Proteins co-immunoprecipitated with the RNA helicase DHX15 from cultured human cells, compared with a control IgG pull-down

DHX15 is a DEAH-box RNA helicase that is switched on by binding partner proteins carrying a G-patch domain. It helps disassemble spliceosomes and proofreads branchpoint selection during pre-mRNA splicing. Here DHX15 was immunoprecipitated from cultured human cells carrying a control guide RNA against Renilla luciferase, a gene the cells lack, and the co-purifying proteins were compared with those from a non-specific IgG pull-down. The work studies how the G-patch protein GPATCH8 contributes to the aberrant splicing caused by mutant SF3B1 in blood cancers.

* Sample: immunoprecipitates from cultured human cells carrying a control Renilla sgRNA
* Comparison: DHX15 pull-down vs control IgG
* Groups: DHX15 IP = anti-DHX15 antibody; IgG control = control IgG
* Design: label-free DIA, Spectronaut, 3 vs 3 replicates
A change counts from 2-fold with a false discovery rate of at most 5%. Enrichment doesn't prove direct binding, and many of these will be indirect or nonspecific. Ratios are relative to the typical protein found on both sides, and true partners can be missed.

Of 2100 proteins compared, 154 were enriched.

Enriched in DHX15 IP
CMTR1: 610×, 3/3 agree, q=4e-09; DHX15: 530×, 3/3 agree, q=2e-08; NUDCD1: 370×, 3/3 agree, q=1e-06; TFIP11: 170×, 3/3 agree, q=1e-07; PAXBP1: 140×, 3/3 agree, q=1e-08; SF3A1: 67×, 3/3 agree, q=2e-07; RBM17: 58×, 3/3 agree, q=6e-08; U2SURP: 52×, 3/3 agree, q=4e-08; CHERP: 51×, 3/3 agree, q=2e-08; USP39: 49×, 3/3 agree, q=5e-07.
SF3A3: 44×, 3/3 agree, q=3e-08; SF3B5: 44×, 3/3 agree, q=0.0001; NKRF: 44×, 3/3 agree, q=8e-07; SF3B1: 43×, 3/3 agree, q=5e-08; SF3B3: 40×, 3/3 agree, q=3e-08; SF3A2: 39×, 3/3 agree, q=5e-06; GPATCH11: 38×, 3/3 agree, q=0.001; SF3B2: 28×, 3/3 agree, q=1e-07; SF3B4: 28×, 3/3 agree, q=3e-07; RNPS1: 28×, 3/3 agree, q=3e-06.
GPATCH8: 28×, 3/3 agree, q=7e-05; SF3B6: 26×, 3/3 agree, q=3e-08; DDX23: 25×, 3/3 agree, q=2e-07; PHF5A: 24×, 3/3 agree, q=2e-06; SNRPA1: 23×, 3/3 agree, q=1e-06; SON: 23×, 3/3 agree, q=3e-07; PRPF8: 22×, 3/3 agree, q=9e-08; SMU1: 22×, 3/3 agree, q=2e-06; XRN2: 22×, 3/3 agree, q=7e-05; SFSWAP: 21×, 3/3 agree, q=1e-07.
SNRNP40: 20×, 3/3 agree, q=7e-07; SNRPB2: 20×, 3/3 agree, q=2e-06; PPIG: 20×, 3/3 agree, q=1e-06; RBM5: 19×, 3/3 agree, q=7e-07; SNRNP200: 19×, 3/3 agree, q=6e-08; IK: 19×, 3/3 agree, q=8e-06; EFTUD2: 19×, 3/3 agree, q=2e-07; PRPF6: 18×, 3/3 agree, q=9e-08; SNRPD3: 16×, 3/3 agree, q=2e-06; SUGP1: 16×, 3/3 agree, q=1e-06.
RBM10: 15×, 3/3 agree, q=1e-06; DHX40: 14×, 3/3 agree, q=0.0005; SNRPB: 12×, 3/3 agree, q=3e-07; SNRPE: 12×, 3/3 agree, q=4e-06; ZGPAT: 12×, 3/3 agree, q=0.04; SNRPD1: 11×, 3/3 agree, q=5e-06; PCNP: 10×, 3/3 agree, q=0.0001; SNRPD2: 10×, 3/3 agree, q=2e-06; RNGTT: 9.2×, 3/3 agree, q=8e-06; SMNDC1: 9.2×, 3/3 agree, q=3e-06.
POLR2A: 9.1×, 3/3 agree, q=8e-07; SNRPGP15/SNRPG: 8.9×, 3/3 agree, q=5e-06; CFAP20: 8.9×, 3/3 agree, q=4e-06; B3KT81 (cDNA FLJ37836 fis, clone BRSSN2010587, weakly similar to Homo sapiens MDN1, midasin homolog (yeast) (MDN1), mRNA): 8.7×, 3/3 agree, q=4e-05; POLR2C: 8.6×, 3/3 agree, q=6e-05; MFAP1: 8.6×, 3/3 agree, q=0.006; DNAJC8: 8.6×, 3/3 agree, q=2e-06; RSRC2: 8.1×, 3/3 agree, q=0.0006; SNRPF: 8×, 3/3 agree, q=8e-05; POLR2B: 7.7×, 3/3 agree, q=6e-07.
NKTR: 7.1×, 3/3 agree, q=0.001; PRPF40A: 6.8×, 3/3 agree, q=1e-06; VWA8: 6.8×, 3/3 agree, q=0.05; DDX42: 6.7×, 3/3 agree, q=5e-05; CPSF2: 5.7×, 3/3 agree, q=3e-05; PRPF38A: 5.6×, 3/3 agree, q=3e-05; RBM25: 5.6×, 3/3 agree, q=9e-07; CPSF4: 5.5×, 3/3 agree, q=3e-05; MFAP4: 5.5×, 3/3 agree, q=0.02; SF1: 5.5×, 3/3 agree, q=7e-07.
FIP1L1: 5.1×, 3/3 agree, q=5e-06; KNOP1: 5.1×, 3/3 agree, q=1e-05; CPSF1: 5.1×, 3/3 agree, q=3e-06; CD2BP2: 5.1×, 3/3 agree, q=8e-06; RECQL5: 5×, 3/3 agree, q=2e-05; SNRPA: 4.7×, 3/3 agree, q=5e-05; ACAD9: 4.2×, 3/3 agree, q=0.02; DNAJA3: 4.1×, 3/3 agree, q=1e-05; FKBP15: 4.1×, 3/3 agree, q=0.004; SARS2: 4×, 3/3 agree, q=0.0001.
ISY1: 3.9×, 3/3 agree, q=0.009; CRNKL1: 3.8×, 3/3 agree, q=5e-05; RBM39: 3.4×, 3/3 agree, q=5e-06; PRP4K: 3.4×, 3/3 agree, q=1e-05; MRPL49: 3.3×, 3/3 agree, q=0.01; CDK11A: 3.3×, 3/3 agree, q=7e-06; CCAR1: 3.3×, 3/3 agree, q=3e-05; CDKN2AIP: 3.3×, 3/3 agree, q=0.0005; POLR2H: 3.3×, 3/3 agree, q=8e-05; TPP1: 3.2×, 3/3 agree, q=0.008.
DDX41: 3.2×, 3/3 agree, q=0.005; XAB2: 3.2×, 3/3 agree, q=0.003; HNRNPUL1: 3.1×, 3/3 agree, q=3e-05; SEPTIN9: 3×, 3/3 agree, q=0.007; UPF1: 3×, 3/3 agree, q=1e-05; GPATCH4: 3×, 3/3 agree, q=0.0006; SAP30BP: 2.9×, 3/3 agree, q=0.0006; MED12: 2.9×, 3/3 agree, q=0.03; CDC40: 2.9×, 3/3 agree, q=0.007; PPFIA1: 2.9×, 3/3 agree, q=0.0003.
U2AF1: 2.9×, 3/3 agree, q=0.0002; U2AF2: 2.9×, 3/3 agree, q=1e-05; FLNC: 2.9×, 3/3 agree, q=2e-05; POLR2L: 2.8×, 3/3 agree, q=0.004; AKAP8L: 2.8×, 3/3 agree, q=0.0003; SNRNP70: 2.8×, 3/3 agree, q=0.003; PPIE: 2.8×, 3/3 agree, q=0.0005; XRN1: 2.8×, 3/3 agree, q=0.001; CCDC12: 2.7×, 3/3 agree, q=0.005; AP3B1: 2.7×, 3/3 agree, q=2e-05.
MMTAG2: 2.7×, 3/3 agree, q=0.001; SNW1: 2.7×, 3/3 agree, q=6e-05; SART1: 2.6×, 3/3 agree, q=0.0001; KIF2A: 2.6×, 3/3 agree, q=2e-05; CPSF3: 2.6×, 3/3 agree, q=4e-05; FNBP4: 2.5×, 3/3 agree, q=0.002; PLRG1: 2.5×, 3/3 agree, q=0.0007; TGM2: 2.5×, 3/3 agree, q=0.0005; PPIL4: 2.5×, 3/3 agree, q=0.0002; WDR33: 2.5×, 3/3 agree, q=0.006.
A0A024RA87 (Septin): 2.4×, 3/3 agree, q=0.0006; GNS: 2.3×, 3/3 agree, q=0.02; FLNA: 2.3×, 3/3 agree, q=0.0001; NUP153: 2.3×, 3/3 agree, q=0.0005; CCNK: 2.2×, 3/3 agree, q=0.02; A0A5C2GHE3 (IG c593_light_IGKV1D-13_IGKJ2): 2.2×, 3/3 agree, q=0.01; PRPF31: 2.2×, 3/3 agree, q=0.003; ARGLU1: 2.2×, 3/3 agree, q=0.002; POLR2E: 2.2×, 3/3 agree, q=0.0005; SMAP: 2.2×, 3/3 agree, q=0.0003.
CDK12: 2.1×, 3/3 agree, q=0.001; E7ERS3 (cDNA FLJ61387, highly similar to Homo sapiens conserved nuclear protein NHN1 (NHN1), mRNA): 2.1×, 3/3 agree, q=0.01; SEPTIN2: 2.1×, 3/3 agree, q=0.0008; ARL6IP4: 2.1×, 3/3 agree, q=0.0006; CDC5L: 2.1×, 3/3 agree, q=7e-05; CMSS1: 2.1×, 3/3 agree, q=0.002; YBX3: 2.1×, 3/3 agree, q=0.0004; ZNF318: 2.1×, 3/3 agree, q=0.0004; DHX8: 2×, 3/3 agree, q=0.03; SELENOH: 2×, 3/3 agree, q=0.003.

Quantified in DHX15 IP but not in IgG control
Q9NZD7 (BM-020): 3/3 replicates; GPATCH3: 3/3 replicates; GPATCH2: 3/3 replicates; POLR2I: 3/3 replicates; JMJD6: 3/3 replicates; RPAP2: 3/3 replicates; TTC33: 3/3 replicates; CLASRP: 3/3 replicates; DHX16: 3/3 replicates; SLU7: 3/3 replicates; ECD: 3/3 replicates; IFT74: 3/3 replicates; RBM6: 3/3 replicates; DHX38: 3/3 replicates.

Many of the most enriched partners carry a G-patch domain, including CMTR1, TFIP11, PAXBP1, NKRF, GPATCH8, GPATCH11, ZGPAT and RBM17, and GPATCH2 and GPATCH3 were detected only with the bait. This fits the G-patch proteins' role as activators of DHX15. The SF3A and SF3B subcomplexes of the U2 snRNP (SF3A1-3, SF3B1-6, PHF5A) are also strongly enriched, consistent with DHX15 acting on spliceosomes at the branchpoint-recognition stage.